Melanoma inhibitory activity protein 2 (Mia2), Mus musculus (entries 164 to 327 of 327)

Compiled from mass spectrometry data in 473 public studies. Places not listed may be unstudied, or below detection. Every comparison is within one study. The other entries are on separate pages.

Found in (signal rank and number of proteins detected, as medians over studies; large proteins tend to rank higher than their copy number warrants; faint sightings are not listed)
• skeletal muscle	#2400 of 3800 (5 studies, 1300 to 3200)
• T-cell blasts	#2500 of 4100 (1 study)
• brown adipose tissue	#3000 of 6000 (5 studies, 2100 to 3600)
• calvarial osteoblasts	#2700 of 4800 (1 study)
• bone marrow	#3400 of 7600 (2 studies, 2300 to 4500)
• bone marrow monocytes	#2500 of 4100 (1 study)
• blood myeloid cells	#3000 of 6000 (1 study)
• bone marrow neutrophils	#2500 of 4100 (2 studies, 2500 to 2600)
• hematopoietic progenitor cells	#3200 of 6600 (1 study)
• Y1 cells	#2300 of 3400 (1 study)
• paw skin	#3300 of 6900 (2 studies, 3000 to 3600)
• brain	#3100 of 6100 (21 studies, middle half 2900 to 3400)
• neural retina	#3100 of 6200 (2 studies, 2900 to 3400)
• adipose tissue	#3200 of 6500 (1 study)
• soleus muscle	#2800 of 4900 (4 studies, 2400 to 3200)
• embryonic cerebral cortex	#3200 of 6200 (2 studies, 2600 to 3700)
• subcutaneous white adipose tissue	#3100 of 6100 (3 studies, 1900 to 3500)
• hippocampal CA pyramidal cell layer	#2500 of 3800 (1 study)
• RAW264.7 cells	#2900 of 5300 (3 studies, 2500 to 3700)
• immortalized bone marrow-derived macrophages	#3000 of 5700 (2 studies, 3000 to 3100)
• hippocampus	#3300 of 6600 (10 studies, middle half 2200 to 4100)
• prefrontal cortex	#3200 of 6200 (3 studies, 2500 to 3700)
• Hoxb8 progenitor cells	#2800 of 4800 (1 study)
• mIMCD-3 cells	#2900 of 5100 (2 studies, 2500 to 3400)
• induced regulatory T cells	#2500 of 3800 (1 study)
• lung tumor	#3100 of 5500 (1 study)
• cultured microglia	#3500 of 7000 (1 study)
• primary myoblasts	#3000 of 5000 (2 studies, 2200 to 3800)
• muscle stem cells	#3500 of 6900 (1 study)
• AML12 cells	#2700 of 4100 (3 studies, 1300 to 2900)
• hippocampal neurons	#3700 of 7300 (2 studies, 3600 to 3700)
• cortical GFP-negative cells	#2900 of 4700 (1 study)
• gonadal white adipocytes	#3800 of 7600 (1 study)
• nucleus pulposus	#2800 of 4300 (1 study)
• marginal zone B cells	#3000 of 4900 (1 study)
• splenic marginal zone B cells	#3000 of 4900 (1 study)
• cancer-associated fibroblasts	#3200 of 5500 (1 study)
• sciatic nerve	#3700 of 7100 (2 studies, 3200 to 4200)
• hypothalamus	#3700 of 7100 (3 studies, 2700 to 4200)
• thoracic aorta	#3900 of 7900 (1 study)
• aorta	#3100 of 4800 (1 study)
• immortalized macrophages	#3100 of 4900 (1 study)
• astrocytes	#3700 of 6800 (2 studies, 2300 to 5100)
• dentate gyrus	#3200 of 4700 (1 study)
• pluripotent stem cells	#3900 of 7000 (1 study)
• CGR8 cells	#3800 of 6000 (1 study)
• nucleus accumbens	#3700 of 5400 (1 study)
• C2C12 cells	#4300 of 7200 (1 study)
• Hepa 1-6 cells	#4500 of 7800 (1 study)
• mammary xenograft tumor (Homo sapiens with Mus musculus)	#4700 of 8100 (1 study)
• cardiac outflow tract	#4200 of 6200 (1 study)
• IMG microglial cells	#4800 of 7700 (2 studies, 4800 to 4900)
• kidney glomerulus	#5700 of 8800 (1 study)

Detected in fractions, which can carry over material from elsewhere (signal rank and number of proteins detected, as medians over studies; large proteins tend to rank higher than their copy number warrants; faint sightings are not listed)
• intestine, integral membranes	#160 of 1900 (1 study)
• prostate dorsolateral lobe, extracellular matrix	#210 of 1200 (1 study)
• kidney, integral membranes	#270 of 1700 (1 study)
• primary hepatocytes, insoluble fraction	#330 of 2200 (1 study)
• liver, post-nuclear supernatant	#540 of 3800 (1 study)
• spleen, integral membranes	#410 of 2200 (1 study)
• prefrontal cortex, synaptic membranes	#610 of 3100 (1 study)
• liver, cytoplasm	#990 of 6600 (1 study)
• bone marrow, membranes	#1200 of 8500 (1 study)
• lung, integral membranes	#620 of 2200 (1 study)
• hippocampus, synaptosomes	#660 of 2400 (1 study)
• liver, nuclear extract	#1300 of 6500 (1 study)
• primary myoblasts, cytoplasm	#1100 of 3800 (1 study)
• heart, membranes	#1300 of 4900 (1 study)
• small intestinal epithelial cells, cytosol	#1400 of 4900 (1 study)
• cerebral cortex, synaptoneurosomes	#2100 of 8600 (1 study)
• mesothelial cells, membranes	#1700 of 6000 (1 study)

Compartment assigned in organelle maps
• endoplasmic reticulum and golgi apparatus	E14TG2a cells
• endoplasmic reticulum	cortical neurons

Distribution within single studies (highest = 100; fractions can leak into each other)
• kidney 100, thymus 78, lung 61, spleen 48
• liver 100, kidney 70, brain 34
• liver 100, kidney 74, stomach 68, small intestine 62, down to heart 27
• dorsal root ganglion 100, paw skin 81, dorsal spinal cord 45, sciatic nerve 39
• fractions of neural stem cells: nucleus 100, whole 92, cytosol 20
• fractions of 4T1 cells: 2800 g pellet 100, large extracellular vesicles 34, blebbisomes 19, motile vesicles 19, down to small extracellular vesicles 6

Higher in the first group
• activated vs naive [primary B cells from mouse lymph nodes]: 2x (n=3)
• anti-CD40 + IL-4 (40 h) vs naive [B cells purified from lymph nodes of adult C57BL/6 mice]: 1.6x (n=3)
• anti-IgM + anti-CD40 + IL-4 (40 h) vs naive [B cells purified from lymph nodes of adult C57BL/6 mice]: 1.6x (n=3)
• Emc3 knockout vs floxed control [brown adipose tissue of mice]: 2x (n=3)
• epiblast-like cells (48 h differentiation) vs naive embryonic stem cells, both wild type [epiblast-like cells differentiated for 48 h from mouse J1 embryonic stem cells vs naive mouse J1 embryonic stem cells cultured in 2i/LIF]: 1.7x (n=3)
• medium from Atg7 knockout adipocytes vs medium from wild type adipocytes, both on high-fat diet [medium conditioned for 24 h by gonadal white adipose tissue adipocytes from high-fat-diet-fed mice]: 1.6x (n=4)
• cardiomyocyte Rhot1/2 knockout vs control, at 4 weeks of age [left ventricular heart tissue of mice with cardiomyocyte-selective Rhot1/2 deletion or controls]: 2.7x (n=6)
• high-fat diet-induced obesity vs chow-fed control [inguinal white adipose tissue of adult male C57BL/6J mice]: 1.9x (n=5)
• wild-type Citrobacter rodentium infection vs uninfected [intestinal epithelial cells isolated from the colon of mice]: 1.6x (n=2)
• Slc33a1 knockout with empty vector vs Slc33a1 cDNA add-back [Slc33a1 knockout KPK mouse lung cancer cells]: 1.4x (n=3)
• DEN-induced tumor vs nontumor tissue of DEN-treated mice [mitochondria isolated from liver of adult C3H/HeJ mice]: 1.7x (n=9)
• hepatocyte Tsc1 knockout with RagA GTP vs wild type [livers of adult female mice after 24 h fasting]: 1.4x (n=4)
• IL-4 vs untreated [cultured primary mouse mast cells]: 1.5x (n=4)
• IL-4 and IL-33 vs untreated [cultured primary mouse mast cells]: 1.5x (n=4)
• valinomycin vs vehicle [mouse NIH-3T3 fibroblasts]: quantified only in Valinomycin (n=3)
• Ube2h conditional knockout (Vav1-Cre) vs wild type [sorted blood reticulocytes of mice]: 1.6x (n=3)
• Maea conditional knockout (Vav1-Cre) vs wild type [sorted blood reticulocytes of mice]: 2x (n=2)

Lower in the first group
• day 3 vs day 0 of reprogramming, wild-type [mouse embryonic fibroblasts and early iPSC colonies during reprogramming with Yamanaka factors]: 1.6x (n=3)
• day 3 vs day 0 of reprogramming, CYLD-deficient [mouse embryonic fibroblasts and early iPSC colonies during reprogramming with Yamanaka factors]: 2x (n=3)
• heterozygous Chchd10 mutant knock-in vs wild type [heart tissue of mice]: 1.6x (n=4)
• liver-specific Lonp1 knockout vs wild type [liver of mice]: 1.6x (n=3)
• beta-cell Vps41 knockout vs floxed control [pancreatic islets of female mice]: 1.6x (n=3)
• 24 h 2D culture of primary hepatocytes vs whole liver [primary hepatocytes isolated from liver of adult male C57BL/6NTac mice and 2D-cultured vs liver of adult male C57BL/6NTac mice]: 2x (n=8)
• IFN-γ activation vs resting [phagosomes isolated from RAW264.7 mouse macrophages]: quantified only in resting (n=3)

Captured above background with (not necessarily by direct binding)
• TurboID pull-down vs general negative control [TurboID streptavidin pull-downs from mouse embryonic fibroblast cells]: 3.4x (n=5)
• anti-Z-AAT immunoprecipitation in PiZ mice vs in wild-type mice [anti-human alpha-1 antitrypsin immunoprecipitates from livers of male C57BL/6J mice]: 23x (n=4)
• wild-type Cplx4 peptide pull-down vs SNARE-binding-deficient mutant Cplx4 peptide pull-down [Cplx4 peptide affinity purifications from detergent extracts of adult mouse retina]: 2.3x (n=6, technical repeats)

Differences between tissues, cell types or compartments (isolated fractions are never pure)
• brain capillary fraction vs whole brain lysate [Mus musculus]: 1.7x higher (n=4)
• distal vs proximal colon epithelium [Mus musculus]: 1.9x lower (n=4)
• dorsal spinal cord vs dorsal root ganglia [Mus musculus]: 2.2x lower (n=6)
• kidney vs brain [Mus musculus]: 2x higher (n=2)
• kidney vs liver, ZT4 [Mus musculus nuclear extract]: 2.8x lower (n=3)
• kidney vs liver, ZT7 [Mus musculus nuclear extract]: 1.6x lower (n=3)
• kidney vs liver, ZT10 [Mus musculus nuclear extract]: 2.8x lower (n=3)
• Lgr5-high cells vs Lgr5-low cells [Mus musculus]: 1.8x lower (n=12)
• liver vs brain [Mus musculus]: 2.9x higher (n=2)
• lung vs kidney [Mus musculus]: 1.9x lower (n=3)
• lung vs liver, ZT7 [Mus musculus nuclear extract]: 4.7x lower (n=3)
• lung vs liver, ZT10 [Mus musculus nuclear extract]: 4x lower (n=3)
• nucleus vs cytosol [mouse neural stem cells]: 3.9x higher (n=4)
• sorted mast cells vs total peritoneal exudate cells [Mus musculus]: 1.9x lower (n=6)

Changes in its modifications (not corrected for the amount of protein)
• S1112 phosphorylation (Q91ZV0): insulin (100 nM, 10 min) vs no insulin, in control cells [mouse 3T3-L1 adipocytes differentiated in culture]: 1.9x lower (n=6)
• S1112 phosphorylation (Q91ZV0): dexamethasone vs untreated, both insulin-stimulated [mouse 3T3-L1 adipocytes differentiated in culture]: 2.4x higher (n=4)
• S1112 phosphorylation (Q91ZV0): dexamethasone vs untreated, both unstimulated [mouse 3T3-L1 adipocytes differentiated in culture]: 1.9x higher (n=4)
• S1117 phosphorylation (Q91ZV0): insulin (100 nM, 10 min) vs no insulin, in control cells [mouse 3T3-L1 adipocytes differentiated in culture]: 2x lower (n=6)
• S1117 phosphorylation (Q91ZV0): dexamethasone vs untreated, both insulin-stimulated [mouse 3T3-L1 adipocytes differentiated in culture]: 2.9x higher (n=4)
• S1117 phosphorylation (Q91ZV0): antimycin A vs untreated, both insulin-stimulated [mouse 3T3-L1 adipocytes differentiated in culture]: 1.9x higher (n=4)
• S1117 phosphorylation (Q91ZV0): dexamethasone vs untreated, both unstimulated [mouse 3T3-L1 adipocytes differentiated in culture]: 1.8x higher (n=4)
• S1117 phosphorylation (Q91ZV0): EPO vs untreated, wild-type JAK2 [mouse Ba/F3 pro-B cells expressing JAK2]: 1.8x higher (n=4)
• S1117 phosphorylation (Q91ZV0): ruxolitinib and EPO vs EPO alone, wild-type JAK2 [mouse Ba/F3 pro-B cells expressing JAK2]: 2.5x lower (n=4)
• S1124 phosphorylation (Q91ZV0): EPO vs untreated, wild-type JAK2 [mouse Ba/F3 pro-B cells expressing JAK2]: 1.6x higher (n=4)
• S1124 phosphorylation (Q91ZV0): ruxolitinib and EPO vs EPO alone, wild-type JAK2 [mouse Ba/F3 pro-B cells expressing JAK2]: 2.2x lower (n=4)
• S1124 phosphorylation (Q91ZV0): HBSS starvation (1 h) vs fed DMEM, in ULK1-re-expressing cells [ULK1/ULK2 double knockout mouse embryonic fibroblasts]: 1.5x higher (n=5)
• S1124 phosphorylation (Q91ZV0): full-length Fgfr2 overexpression vs GFP [mouse NMuMG mammary epithelial cells stably expressing the indicated construct]: 4.6x lower (n=4)
• S1131 phosphorylation (Q91ZV0): HBSS starvation (1 h) vs fed DMEM, in ULK1-re-expressing cells [ULK1/ULK2 double knockout mouse embryonic fibroblasts]: 1.7x higher (n=5)
• S1131 phosphorylation (Q91ZV0): Fgfr2 lacking exon 18 overexpression vs GFP [mouse NMuMG mammary epithelial cells stably expressing the indicated construct]: 1.6x lower (n=4)
• S1131 and/or S1143 phosphorylation (Q91ZV0): ruxolitinib and EPO vs EPO alone, wild-type JAK2 [mouse Ba/F3 pro-B cells expressing JAK2]: 2x lower (n=4)
• S1143 phosphorylation (Q91ZV0): HBSS starvation (1 h) vs fed DMEM, in ULK1-re-expressing cells [ULK1/ULK2 double knockout mouse embryonic fibroblasts]: 2.4x higher (n=5)
• S1154 phosphorylation (Q91ZV0): chronic insulin vs untreated, both insulin-stimulated [mouse 3T3-L1 adipocytes differentiated in culture]: 1.5x higher (n=4)
• S1154 phosphorylation (Q91ZV0): dexamethasone vs untreated, both insulin-stimulated [mouse 3T3-L1 adipocytes differentiated in culture]: 1.9x higher (n=4)
• S1154 phosphorylation (Q91ZV0): long-acting glucagon analogue vs vehicle, chow diet [liver of mice]: 2.3x higher (n=4)
• S1178 phosphorylation (Q91ZV0): dexamethasone vs untreated, both insulin-stimulated [mouse 3T3-L1 adipocytes differentiated in culture]: 1.9x higher (n=4)
• S1178 phosphorylation (Q91ZV0): dexamethasone vs untreated, both unstimulated [mouse 3T3-L1 adipocytes differentiated in culture]: 1.8x higher (n=4)
• S1185 phosphorylation (Q91ZV0): dexamethasone vs untreated, both insulin-stimulated [mouse 3T3-L1 adipocytes differentiated in culture]: 1.8x higher (n=4)
• S1185 phosphorylation (Q91ZV0): dexamethasone vs untreated, both unstimulated [mouse 3T3-L1 adipocytes differentiated in culture]: 2.3x higher (n=4)
• S1185 phosphorylation (Q91ZV0): JAK2 V617F vs wild-type JAK2, both untreated [mouse Ba/F3 pro-B cells expressing JAK2]: 3.9x lower (n=4)
• S1188 phosphorylation (Q91ZV0): dexamethasone vs untreated, both unstimulated [mouse 3T3-L1 adipocytes differentiated in culture]: 2.1x higher (n=4)
• S1188 phosphorylation (Q91ZV0): JAK2 V617F vs wild-type JAK2, both untreated [mouse Ba/F3 pro-B cells expressing JAK2]: 2.8x lower (n=4)
• S1190 phosphorylation (Q91ZV0): dexamethasone vs untreated, both unstimulated [mouse 3T3-L1 adipocytes differentiated in culture]: 2x higher (n=4)
• S1190 phosphorylation (Q91ZV0): JAK2 V617F vs wild-type JAK2, both untreated [mouse Ba/F3 pro-B cells expressing JAK2]: 2.8x lower (n=4)
• S1228 phosphorylation (Q91ZV0): insulin (100 nM, 10 min) vs no insulin, in control cells [mouse 3T3-L1 adipocytes differentiated in culture]: 1.6x lower (n=6)
• S1228 phosphorylation (Q91ZV0): dexamethasone vs untreated, both insulin-stimulated [mouse 3T3-L1 adipocytes differentiated in culture]: 2.2x higher (n=4)
• S1228 phosphorylation (Q91ZV0): dexamethasone vs untreated, both unstimulated [mouse 3T3-L1 adipocytes differentiated in culture]: 1.8x higher (n=4)
• S1228 phosphorylation (Q91ZV0): JAK2 V617F vs wild-type JAK2, both untreated [mouse Ba/F3 pro-B cells expressing JAK2]: 1.9x lower (n=4)
• S1228 phosphorylation (Q91ZV0): TrkC D240A;D242A knock-in vs wild type [cortex of 4-6 week-old mice]: 1.4x higher (n=4)
• S1228 phosphorylation (Q91ZV0): day 3 vs day 1 after plating, Erk1 R84H [mouse NIH3T3 cell clones stably expressing human Erk1]: 2.6x lower (n=3)
• S1240 phosphorylation (Q91ZV0): dexamethasone vs untreated, both insulin-stimulated [mouse 3T3-L1 adipocytes differentiated in culture]: 1.7x higher (n=4)
• S1240 phosphorylation (Q91ZV0): dexamethasone vs untreated, both unstimulated [mouse 3T3-L1 adipocytes differentiated in culture]: 1.7x higher (n=4)
• S1271 phosphorylation (Q91ZV0): insulin (100 nM, 10 min) vs no insulin, in control cells [mouse 3T3-L1 adipocytes differentiated in culture]: 2.4x higher (n=6)
• S1271 phosphorylation (Q91ZV0): insulin (100 nM, 10 min) vs no insulin, in dexamethasone-treated cells [mouse 3T3-L1 adipocytes differentiated in culture]: 1.9x higher (n=4)
• S1271 phosphorylation (Q91ZV0): insulin (100 nM, 10 min) vs no insulin, in TNF-treated cells [mouse 3T3-L1 adipocytes differentiated in culture]: 2.1x higher (n=4)
• S1271 phosphorylation (Q91ZV0): insulin (100 nM, 10 min) vs no insulin, in MPQ-treated cells [mouse 3T3-L1 adipocytes differentiated in culture]: 2.5x higher (n=4); this study has 2 more such comparisons
• S1271 phosphorylation (Q91ZV0): ruxolitinib and EPO vs EPO alone, wild-type JAK2 [mouse Ba/F3 pro-B cells expressing JAK2]: 1.8x lower (n=4)
• S1271 phosphorylation (Q91ZV0): Ybx1 shRNA knockdown vs non-targeting shRNA [mouse Ba/F3 pro-B cells expressing JAK2 V617F]: 1.9x lower (n=4)
• S699 phosphorylation (Q91ZV0): HBSS starvation (1 h) vs fed DMEM, in ULK1-re-expressing cells [ULK1/ULK2 double knockout mouse embryonic fibroblasts]: 1.6x higher (n=5)
• S699 phosphorylation (Q91ZV0): human ULK1 re-expression vs vector control, both starved in HBSS [ULK1/ULK2 double knockout mouse embryonic fibroblasts]: 27x higher (n=5)